Zbed6 knockout versus wild-type mouse C2C12 myoblasts: whole-cell proteome [1-291 of 583]

ZBED6 is a transcription factor that represses Igf2 by binding a GGCTCG motif in the gene's first intron. When Zbed6 is removed, IGF2, a growth factor that drives muscle cell growth and differentiation, is strongly derepressed. Here, Zbed6 knockout C2C12 mouse myoblasts made by gene editing were compared with the wild-type line using SILAC labelling of whole-cell lysates.

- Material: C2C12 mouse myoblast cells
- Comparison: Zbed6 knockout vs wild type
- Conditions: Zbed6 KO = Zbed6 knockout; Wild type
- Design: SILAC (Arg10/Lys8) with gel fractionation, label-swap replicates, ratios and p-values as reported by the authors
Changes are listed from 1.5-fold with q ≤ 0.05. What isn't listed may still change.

Of 4924 proteins tested, 319 were higher and 264 lower in “Zbed6 KO” than in “Wild type”.

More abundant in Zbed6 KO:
- Mb – Myoglobin	19×, q=0.01
- Robo2 – Roundabout guidance receptor 2	13×, q=0.006
- Tnni1 – Troponin I, skeletal, slow 1	11×, q=0.01
- Tnnt3 – Troponin T, fast skeletal muscle	11×, q=0.02
- Gm2a – Ganglioside GM2 activator	9.9×, q=0.005
- Slc1a3 – Excitatory amino acid transporter 1	7.5×, q=0.008
- P3h3 – Prolyl 3-hydroxylase 3	7.5×, q=0.005
- Tnnc1 – Troponin C, slow skeletal and cardiac muscles	7.3×, q=0.008
- Atp2a1 – Sarcoplasmic/endoplasmic reticulum calcium ATPase 1	7×, q=0.02
- Ckm – Creatine kinase M-type	6.4×, q=0.007
- Lrrc58 – Leucine-rich repeat-containing protein 58	6.3×, q=0.003
- Mylpf – Myosin light chain, phosphorylatable, fast skeletal muscle	5.9×, q=0.008
- Nnmt – Nicotinamide N-methyltransferase	5.9×, q=0.008
- Col6a1 – Collagen alpha-1(VI) chain	5.6×, q=0.003
- Col12a1 – Collagen alpha-1(XII) chain	5.4×, q=0.003
- Igf2r – Cation-independent mannose-6-phosphate receptor	5.3×, q=0.007
- Col6a2 – Collagen, type VI, alpha 2	5.2×, q=0.006
- Ldhb – L-lactate dehydrogenase B chain	4.7×, q=0.004
- Mmp2 – 72 kDa type IV collagenase	4.4×, q=0.007
- Klhl41 – Kelch-like protein 41	4.3×, q=0.02
- Tagln – Transgelin	4.2×, q=0.008
- Slit2 – Slit guidance ligand 2	4.1×, q=0.01
- Gstm7 – Glutathione S-transferase Mu 7	3.7×, q=0.008
- Enpp1 – Ectonucleotide pyrophosphatase/phosphodiesterase family member 1	3.7×, q=0.01
- Slc29a1 – Equilibrative nucleoside transporter 1	3.6×, q=0.008
- Prxl2a – Peroxiredoxin-like 2A	3.6×, q=0.008
- P3h4 – Endoplasmic reticulum protein SC65	3.6×, q=0.01
- Plpp3 – Phospholipid phosphatase 3	3.6×, q=0.008
- Spn – Sialophorin	3.6×, q=0.009
- Myl9 – Myosin regulatory light polypeptide 9	3.5×, q=0.009
- Acta2 – Actin, aortic smooth muscle	3.4×, q=0.02
- Egfr – Epidermal growth factor receptor	3.3×, q=0.01
- Cpq – Carboxypeptidase Q	3.3×, q=0.009
- Robo1 – Roundabout guidance receptor 1	3.3×, q=0.01
- Ptk7 – Inactive tyrosine-protein kinase 7	3.2×, q=0.008
- Nid2 – Nidogen-2	3.2×, q=0.009
- Lrp4 – Low-density lipoprotein receptor-related protein 4	3.2×, q=0.01
- Lama2 – Laminin subunit alpha-2	3.1×, q=0.01
- Cbr2 – Carbonyl reductase [NADPH] 2	3.1×, q=0.006
- Ndufb4 – NADH dehydrogenase [ubiquinone] 1 beta subcomplex subunit 4	2.9×, q=0.009
- Acsf2 – Medium-chain acyl-CoA ligase ACSF2, mitochondrial	2.9×, q=0.01
- Arsa – Arylsulfatase A	2.9×, q=0.02
- Lifr – Leukemia inhibitory factor receptor	2.9×, q=0.02
- Rnaset2b – Ribonuclease T2-B	2.9×, q=0.007
- Cyp1b1 – Cytochrome P450 1B1	2.8×, q=0.04
- Tspan6 – Tetraspanin	2.8×, q=0.01
- Igf2bp3 – Insulin-like growth factor 2 mRNA-binding protein 3	2.8×, q=0.02
- Eya4 – Eyes absent homolog	2.8×, q=0.02
- Nnt – NAD(P) transhydrogenase, mitochondrial	2.8×, q=0.02
- Sqor – Sulfide:quinone oxidoreductase, mitochondrial	2.7×, q=0.007
- Rab6b – Ras-related protein Rab-6B	2.7×, q=0.01
- Naalad2 – N-acetylated-alpha-linked acidic dipeptidase 2	2.7×, q=0.008
- Gfra1 – Glial cell line derived neurotrophic factor family receptor alpha 1	2.7×, q=0.04
- Mtnd5 – NADH-ubiquinone oxidoreductase chain 5	2.7×, q=0.008
- Fcgrt – IgG receptor FcRn large subunit p51	2.6×, q=0.02
- Crybg1 – Crystallin beta-gamma domain containing 1	2.6×, q=0.01
- Grn – Progranulin	2.6×, q=0.03
- Csad – Cysteine sulfinic acid decarboxylase	2.6×, q=0.01
- Nt5dc2 – 5'-nucleotidase domain containing 2	2.6×, q=0.008
- Ctf1 – Cardiotrophin-1	2.5×, q=0.008
- Tenm3 – Teneurin-3	2.5×, q=0.01
- Ndufa12 – NADH dehydrogenase [ubiquinone] 1 alpha subcomplex subunit 12	2.5×, q=0.007
- Dapk2 – Death-associated protein kinase 2	2.5×, q=0.03
- Gns – N-acetylglucosamine-6-sulfatase	2.5×, q=0.01
- Ndufa11 – NADH dehydrogenase [ubiquinone] 1 alpha subcomplex subunit 11	2.5×, q=0.007
- Ndufb3 – NADH dehydrogenase [ubiquinone] 1 beta subcomplex subunit 3	2.5×, q=0.008
- Ndufa7 – NADH dehydrogenase [ubiquinone] 1 alpha subcomplex subunit 7	2.5×, q=0.01
- Rcn3 – Reticulocalbin-3	2.4×, q=0.01
- Ndufa13 – NADH dehydrogenase [ubiquinone] 1 alpha subcomplex subunit 13	2.4×, q=0.008
- Ndufs4 – NADH dehydrogenase [ubiquinone] iron-sulfur protein 4, mitochondrial	2.4×, q=0.02
- Ogn – Mimecan	2.4×, q=0.01
- Ndufa8 – NADH dehydrogenase [ubiquinone] 1 alpha subcomplex subunit 8	2.4×, q=0.01
- Coro2b – Coronin-2B	2.4×, q=0.02
- Dysf – Dysferlin	2.4×, q=0.01
- Pakap – PALM2-AKAP2 fusion protein	2.4×, q=0.01
- Pid1 – PTB-containing, cubilin and LRP1-interacting protein	2.4×, q=0.05
- Ndufb7 – NADH dehydrogenase [ubiquinone] 1 beta subcomplex subunit 7	2.4×, q=0.007
- Rtn2 – Reticulon-2	2.4×, q=0.01
- Tpm2 – Tropomyosin beta chain	2.3×, q=0.008
- Slc25a4 – ADP/ATP translocase 1	2.3×, q=0.01
- Plgrkt – Plasminogen receptor (KT)	2.3×, q=0.03
- Ermp1 – Endoplasmic reticulum metallopeptidase 1	2.3×, q=0.008
- Psap – Prosaposin	2.3×, q=0.01
- Ndufs5 – NADH dehydrogenase [ubiquinone] iron-sulfur protein 5	2.2×, q=0.01
- Fam234a – Protein FAM234A	2.2×, q=0.008
- Ndufb8 – NADH dehydrogenase [ubiquinone] 1 beta subcomplex subunit 8, mitochondrial	2.2×, q=0.008
- Ndufa9 – NADH dehydrogenase [ubiquinone] 1 alpha subcomplex subunit 9, mitochondrial	2.2×, q=0.01
- Ifitm2 – Interferon-induced transmembrane protein 2	2.2×, q=0.01
- Ndufc2 – NADH dehydrogenase [ubiquinone] 1 subunit C2	2.2×, q=0.01
- Nipsnap1 – Protein NipSnap homolog 1	2.2×, q=0.01
- Hsd17b11 – Estradiol 17-beta-dehydrogenase 11	2.2×, q=0.01
- Il1rn – Interleukin-1	2.2×, q=0.01
- Marcks – Myristoylated alanine-rich C-kinase substrate	2.2×, q=0.01
- Rasa1 – Ras GTPase-activating protein 1	2.2×, q=0.01
- Tomm6 – Mitochondrial import receptor subunit TOM6 homolog	2.2×, q=0.03
- Gpc6 – Glypican 6	2.2×, q=0.03
- Nadk2 – NAD kinase 2, mitochondrial	2.2×, q=0.009
- C1s1 – Complement C1s-1 subcomponent	2.1×, q=0.01
- Fahd1 – Oxaloacetate tautomerase FAHD1, mitochondrial	2.1×, q=0.01
- Lipe – Hormone-sensitive lipase	2.1×, q=0.02
- Tapbp – Tapasin	2.1×, q=0.01
- Ndufa10 – NADH dehydrogenase [ubiquinone] 1 alpha subcomplex subunit 10, mitochondrial	2.1×, q=0.009
- Dync2h1 – Cytoplasmic dynein 2 heavy chain 1	2.1×, q=0.02
- Plekhg5 – Pleckstrin homology domain-containing family G member 5	2.1×, q=0.02
- Fuca1 – Tissue alpha-L-fucosidase	2.1×, q=0.01
- Cpt1a – Carnitine O-palmitoyltransferase 1, liver isoform	2.1×, q=0.01
- Mtnd4 – NADH-ubiquinone oxidoreductase chain 4	2.1×, q=0.04
- Dse – Dermatan-sulfate epimerase	2.1×, q=0.01
- Agpat3 – 1-acyl-sn-glycerol-3-phosphate acyltransferase gamma	2.1×, q=0.02
- Ttyh3 – Protein tweety homolog 3	2.1×, q=0.01
- Ndufa5 – NADH dehydrogenase [ubiquinone] 1 alpha subcomplex subunit 5	2.1×, q=0.01
- Haghl – Hydroxyacylglutathione hydrolase-like	2.1×, q=0.009
- Tmem119 – Transmembrane protein 119	2.1×, q=0.03
- Uqcrfs1 – Cytochrome b-c1 complex subunit Rieske, mitochondrial	2.1×, q=0.02
- Ndufb9 – NADH dehydrogenase [ubiquinone] 1 beta subcomplex subunit 9	2.1×, q=0.02
- Ndrg2 – Protein NDRG2	2×, q=0.03
- Palld – Palladin	2×, q=0.01
- Msrb3 – Peptide-methionine (R)-S-oxide reductase	2×, q=0.01
- Tomm22 – Mitochondrial import receptor subunit TOM22 homolog	2×, q=0.04
- Lox – Protein-lysine 6-oxidase	2×, q=0.02
- Znf326	2×, q=0.01
- Tmem256 – Transmembrane protein 256	2×, q=0.02
- Slc25a20 – Mitochondrial carnitine/acylcarnitine carrier protein	2×, q=0.02
- Alcam – CD166 antigen	2×, q=0.04
- Ccdc90b – Coiled-coil domain-containing protein 90B, mitochondrial	2×, q=0.04
- Gulp1 – PTB domain-containing engulfment adapter protein 1	2×, q=0.01
- Ndufs6 – NADH dehydrogenase [ubiquinone] iron-sulfur protein 6, mitochondrial	2×, q=0.01
- Echdc2 – Enoyl-CoA hydratase domain-containing protein 2, mitochondrial	2×, q=0.01
- Antkmt – Adenine nucleotide translocase lysine N-methyltransferase	2×, q=0.03
- Ndufv2 – NADH dehydrogenase [ubiquinone] flavoprotein 2, mitochondrial	2×, q=0.01
- Itgb5 – Integrin beta	2×, q=0.01
- Igf2bp2 – Insulin-like growth factor 2 mRNA-binding protein 2	2×, q=0.01
- Hddc3 – Guanosine-3',5'-bis(diphosphate) 3'-pyrophosphohydrolase MESH1	2×, q=0.01
- Plpp1 – Phospholipid phosphatase 1	2×, q=0.02
- Ndufs7 – NADH dehydrogenase [ubiquinone] iron-sulfur protein 7, mitochondrial	2×, q=0.01
- Ank3 – Ankyrin 3, epithelial	2×, q=0.01
- Pdpr – Pyruvate dehydrogenase phosphatase regulatory subunit, mitochondrial	2×, q=0.009
- Neu1 – Sialidase-1	2×, q=0.01
- Epdr1 – Mammalian ependymin-related protein 1	2×, q=0.01
- Igf1r – Tyrosine-protein kinase receptor	2×, q=0.02
- Fhl2 – Four and a half LIM domains protein 2	2×, q=0.02
- Lnpep – Leucyl-cystinyl aminopeptidase	2×, q=0.02
- Aga – N(4)-(beta-N-acetylglucosaminyl)-L-asparaginase	2×, q=0.01
- Fggy – FGGY carbohydrate kinase domain containing	1.9×, q=0.01
- Pde4d – Phosphodiesterase	1.9×, q=0.02
- Enpp5 – Ectonucleotide pyrophosphatase/phosphodiesterase family member 5	1.9×, q=0.03

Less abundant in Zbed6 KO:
- Hspb1 – Heat shock protein beta-1	11×, q=0.003
- Tubb3 – Tubulin beta-3 chain	10×, q=0.007
- Ptgis – Prostacyclin synthase	10×, q=0.004
- Nefm – Neurofilament medium polypeptide	8.7×, q=0.009
- Avil – Advillin	8.2×, q=0.01
- Ak4 – Adenylate kinase 4, mitochondrial	7.3×, q=0.008
- Cryab – Alpha-crystallin B chain	6.6×, q=0.007
- Serpinb9b – R86	6.3×, q=0.003
- Alox5 – Polyunsaturated fatty acid 5-lipoxygenase	5.6×, q=0.007
- Pxdc1 – PX domain-containing protein 1	5.4×, q=0.009
- Uchl1 – Ubiquitin carboxyl-terminal hydrolase isozyme L1	4.6×, q=0.03
- Nefl – Neurofilament light polypeptide	4.3×, q=0.01
- Ifit1 – Antiviral innate immune response effector IFIT1	4.3×, q=0.008
- Dhrs9 – Dehydrogenase/reductase SDR family member 9	4×, q=0.004
- Ifrd1 – Interferon-related developmental regulator 1	3.7×, q=0.005
- Pcdh1 – Protocadherin 1	3.6×, q=0.01
- Pdlim3 – PDZ and LIM domain protein 3	3.5×, q=0.03
- Ccdc141 – Coiled-coil domain-containing protein 141	3.5×, q=0.02
- Tpd52 – Tumor protein D52	3.4×, q=0.03
- Plcg2 – 1-phosphatidylinositol 4,5-bisphosphate phosphodiesterase gamma-2	3.4×, q=0.04
- Psph – Phosphoserine phosphatase	3.3×, q=0.008
- Apol9b – Apolipoprotein L 9b	3.3×, q=0.007
- Daam1 – Disheveled-associated activator of morphogenesis 1	3.1×, q=0.007
- Cth – Cystathionine gamma-lyase	3.1×, q=0.02
- Hebp1 – Heme-binding protein 1	3×, q=0.008
- Cobll1 – Cobl-like 1	3×, q=0.01
- Abtb2 – Ankyrin repeat and BTB/POZ domain-containing protein 2	2.9×, q=0.01
- Rras2 – Ras-related protein R-Ras2	2.9×, q=0.01
- Bcat1 – Branched-chain-amino-acid aminotransferase	2.9×, q=0.02
- Baiap2l1 – BAR/IMD domain-containing adapter protein 2-like 1	2.8×, q=0.007
- Cd44 – CD44 antigen	2.8×, q=0.01
- Pfkp – ATP-dependent 6-phosphofructokinase, platelet type	2.7×, q=0.008
- Efhd1 – EF-hand domain-containing protein D1	2.7×, q=0.02
- Crabp2 – Cellular retinoic acid-binding protein 2	2.7×, q=0.007
- Ero1a – ERO1-like protein alpha	2.7×, q=0.007
- Pdk1 – [Pyruvate dehydrogenase (acetyl-transferring)] kinase isozyme 1, mitochondrial	2.7×, q=0.01
- Apol9a – Apol9a protein	2.6×, q=0.04
- Isg15 – Ubiquitin-like protein ISG15	2.6×, q=0.01
- Stbd1 – Starch-binding domain-containing protein 1	2.6×, q=0.01
- Trim16 – Tripartite motif-containing 16	2.6×, q=0.007
- Serpinb8 – Serpin B8	2.6×, q=0.04
- Pmm1 – Phosphomannomutase 1	2.5×, q=0.02
- Optn – Optineurin	2.5×, q=0.02
- Reep6 – Receptor expression-enhancing protein 6	2.5×, q=0.01
- Tigar – Fructose-2,6-bisphosphatase TIGAR	2.5×, q=0.01
- Gsta4 – Glutathione S-transferase A4	2.4×, q=0.02
- Pgk1 – Phosphoglycerate kinase 1	2.4×, q=0.008
- Ndrg1 – Protein NDRG1	2.4×, q=0.007
- Mthfd2 – Bifunctional methylenetetrahydrofolate dehydrogenase/cyclohydrolase, mitochondrial	2.4×, q=0.02
- Srxn1 – Sulfiredoxin-1	2.2×, q=0.02
- Anxa8 – Annexin A8	2.2×, q=0.008
- Slc1a5 – Amino acid transporter	2.2×, q=0.009
- Gga3 – Golgi associated, gamma adaptin ear containing, ARF binding protein 3	2.2×, q=0.04
- Arf2 – ADP-ribosylation factor 2	2.2×, q=0.009
- Sec14l2 – SEC14-like protein 2	2.2×, q=0.04
- Tpi1 – Triosephosphate isomerase	2.2×, q=0.009
- Cav1 – Caveolin-1	2.2×, q=0.02
- Sars1 – Serine--tRNA ligase, cytoplasmic	2.2×, q=0.01
- Dusp3 – Dual specificity protein phosphatase 3	2.2×, q=0.02
- Gyg1 – Glycogenin-1	2.2×, q=0.04
- Rab43 – Ras-related protein Rab-43	2.2×, q=0.02
- Ly6c1 – Lymphocyte antigen 6 family member C1	2.1×, q=0.01
- Rrm2 – Ribonucleoside-diphosphate reductase subunit M2	2.1×, q=0.02
- Asns – Asparagine synthetase [glutamine-hydrolyzing]	2.1×, q=0.01
- Cat – Catalase	2.1×, q=0.01
- Cyb5r1 – NADH-cytochrome b5 reductase 1	2.1×, q=0.01
- Hip1r – Huntingtin-interacting protein 1-related protein	2.1×, q=0.01
- Hprt1 – Hypoxanthine-guanine phosphoribosyltransferase	2.1×, q=0.008
- Rpl22l1 – Ribosomal protein eL22-like 1	2.1×, q=0.01
- Cdk18 – Cyclin-dependent kinase 18	2.1×, q=0.05
- 5031439G07Rik – RIKEN cDNA 5031439G07 gene	2.1×, q=0.03
- Plekhb2 – Pleckstrin homology domain-containing family B member 2	2.1×, q=0.02
- Ube2c – Ubiquitin-conjugating enzyme E2 C	2.1×, q=0.009
- Zwint – Outer kinetochore KNL1 complex subunit ZWINT	2×, q=0.009
- Wars1 – Tryptophan--tRNA ligase, cytoplasmic	2×, q=0.01
- Oga – Protein O-GlcNAcase	2×, q=0.02
- Sorcs2 – VPS10 domain-containing receptor SorCS2	2×, q=0.04
- Bzw2 – eIF5-mimic protein 1	2×, q=0.02
- Eps8l2 – Epidermal growth factor receptor kinase substrate 8-like protein 2	2×, q=0.04
- Col1a1 – Collagen alpha-1(I) chain	2×, q=0.02
- Rex1bd – Required for excision 1-B domain-containing protein	2×, q=0.03
- Ssna1 – Microtubule nucleation factor SSNA1	2×, q=0.01
- Thbs2 – Thrombospondin-2	2×, q=0.02
- Hspb8 – Heat shock protein beta-8	2×, q=0.02
- Them6 – Protein THEM6	2×, q=0.01
- Ica1 – Islet cell autoantigen 1	2×, q=0.04
- Tmlhe – Trimethyllysine dioxygenase, mitochondrial	2×, q=0.03
- Ldlr – Low density lipoprotein receptor	2×, q=0.01
- Armcx3 – Armadillo repeat-containing X-linked protein 3	2×, q=0.01
- Mapre2 – Microtubule-associated protein RP/EB family member 2	1.9×, q=0.02
- Trio – Triple functional domain protein	1.9×, q=0.01
- Syn1 – Synapsin-1	1.9×, q=0.03
- Gars1 – Glycine--tRNA ligase	1.9×, q=0.01
- Pdlim1 – PDZ and LIM domain protein 1	1.9×, q=0.01
- Gatm – Glycine amidinotransferase, mitochondrial	1.9×, q=0.01
- Psat1 – Phosphoserine aminotransferase	1.9×, q=0.01
- Reep5 – Receptor expression-enhancing protein	1.9×, q=0.01
- Anxa3 – Annexin A3	1.9×, q=0.04
- Dut – Deoxyuridine 5'-triphosphate nucleotidohydrolase	1.9×, q=0.01
- Zc3hc1 – Zinc finger, C3HC type 1	1.9×, q=0.03
- Fabp5 – Fatty acid-binding protein 5	1.9×, q=0.01
- Pfkl – ATP-dependent 6-phosphofructokinase, liver type	1.9×, q=0.02
- Cers2 – Ceramide synthase 2	1.9×, q=0.02
- Prkci – Protein kinase C iota type	1.9×, q=0.03
- Camsap1 – Calmodulin regulated spectrin-associated protein 1	1.9×, q=0.03
- Src – Proto-oncogene tyrosine-protein kinase Src	1.9×, q=0.01
- Col1a2 – Collagen alpha-2(I) chain	1.9×, q=0.02
- Fyn – Tyrosine-protein kinase	1.9×, q=0.01
- Nes – Nestin	1.8×, q=0.03
- Pir – Pirin	1.8×, q=0.01
- Lrrc8c – Volume-regulated anion channel subunit LRRC8C	1.8×, q=0.03
- Carhsp1 – Calcium-regulated heat stable protein 1	1.8×, q=0.03
- Dtx2 – E3 ubiquitin-protein ligase	1.8×, q=0.02
- Ncdn – Neurochondrin	1.8×, q=0.02
- Phgdh – D-3-phosphoglycerate dehydrogenase	1.8×, q=0.01
- Pde2a	1.8×, q=0.03
- Tax1bp1 – Tax1-binding protein 1 homolog	1.8×, q=0.02
- Zbed5 – Zinc finger BED-type containing 5	1.8×, q=0.02
- Gapvd1 – GTPase-activating protein and VPS9 domain-containing protein 1	1.8×, q=0.01
- Cttnbp2nl – CTTNBP2 N-terminal-like protein	1.8×, q=0.02
- Baiap2 – BAR/IMD domain-containing adapter protein 2	1.8×, q=0.02
- Vps37b – Vacuolar protein sorting-associated protein 37B	1.8×, q=0.02
- Hk2 – Hexokinase-2	1.8×, q=0.04
- Hltf – Helicase-like transcription factor	1.8×, q=0.01
- Arvcf – Splicing regulator ARVCF	1.8×, q=0.04
- Ormdl1 – ORM1-like protein 1	1.8×, q=0.03
- Aldh1l2 – Mitochondrial 10-formyltetrahydrofolate dehydrogenase	1.8×, q=0.05
- Hsp90aa1 – Heat shock protein HSP 90-alpha	1.8×, q=0.02
- Lrrfip1 – Leucine-rich repeat flightless-interacting protein 1	1.8×, q=0.02
- Hid1 – Protein HID1	1.8×, q=0.02
- Rab39b – Ras-related protein Rab-39B	1.8×, q=0.02
- Gphn – Gephyrin	1.8×, q=0.02
- Arhgap17 – Rho GTPase-activating protein 17	1.8×, q=0.02
- Ppp2r5b – Serine/threonine-protein phosphatase 2A 56 kDa regulatory subunit beta isoform	1.7×, q=0.01
- Hspa4l – Heat shock 70 kDa protein 4L	1.7×, q=0.01
- Serinc1 – Serine incorporator 1	1.7×, q=0.04
- Xdh – Xanthine dehydrogenase/oxidase	1.7×, q=0.02
- Ube2s – E2 ubiquitin-conjugating enzyme	1.7×, q=0.01
- Fubp1 – Far upstream element-binding protein 1	1.7×, q=0.03
- Hsd3b7 – 3 beta-hydroxysteroid dehydrogenase type 7	1.7×, q=0.02
- Gpsm1 – G-protein-signaling modulator 1	1.7×, q=0.03
- Ifrd2 – Interferon-related developmental regulator 2	1.7×, q=0.02
- Ehd1 – EH domain-containing protein 1	1.7×, q=0.04
- Pacsin2 – Protein kinase C and casein kinase substrate in neurons protein 2	1.7×, q=0.03
- Txnip – Thioredoxin-interacting protein	1.7×, q=0.05

Several of the largest increases in the knockout are sarcomeric and other differentiated-muscle proteins: myoglobin, slow and fast troponins (Tnni1, Tnnt3, Tnnc1), Mylpf, Atp2a1 and creatine kinase M. This fits IGF2-driven acceleration of myogenic differentiation, so part of the difference may reflect how far each culture had differentiated. Among the decreases are the neuronal cytoskeletal proteins Tubb3, Nefm and Nefl and the small heat shock proteins Hspb1 and Cryab. Each genotype is a single cell line, so the replicates are repeat cultures rather than independent lines, and some differences may also reflect variation between the edited line and its parent.